## Pbp2 Phosphatidylethanolamine-binding protein 2, Mus musculus [Q8VIN1]

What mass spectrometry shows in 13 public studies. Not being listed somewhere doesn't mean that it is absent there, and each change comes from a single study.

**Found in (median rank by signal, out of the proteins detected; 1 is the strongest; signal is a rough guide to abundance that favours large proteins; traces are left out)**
round spermatids — rank 370 of 6100 (2 studies, 280 to 470)
testis — rank 1100 of 4800 (8 studies, middle half 940 to 1700)

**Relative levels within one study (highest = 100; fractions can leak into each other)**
fractions of neural stem cells: cytosol 100, whole 66, nucleus 3

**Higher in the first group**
4 weeks vs 1 week of age — kidney of C57BL/6J mice — 1.5-fold (n=10)
postnatal day 10 vs day 5 — oocytes isolated from mouse ovaries — 1.8-fold (n=6)
postnatal day 15 vs day 10 — oocytes isolated from mouse ovaries — 2.3-fold (n=6)
zygotene vs leptotene spermatocytes — sorted male germ cells from mouse testis — 3.5-fold (n=3)
early diplotene vs late pachytene spermatocytes — sorted male germ cells from mouse testis — 3.9-fold (n=3)

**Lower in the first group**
human aromatase overexpression (AROM+) vs wild type — testis of 11-month-old male mice — 2.5-fold (n=3)
Mov10l1 conditional knockout vs littermate control — testes of adult mice — 1.7-fold (n=5)

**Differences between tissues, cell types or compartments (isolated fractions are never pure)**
nucleus vs whole cell input — mouse neural stem cells — 22-fold lower (n=4)
nucleus vs cytosol — mouse neural stem cells — 35-fold lower (n=4)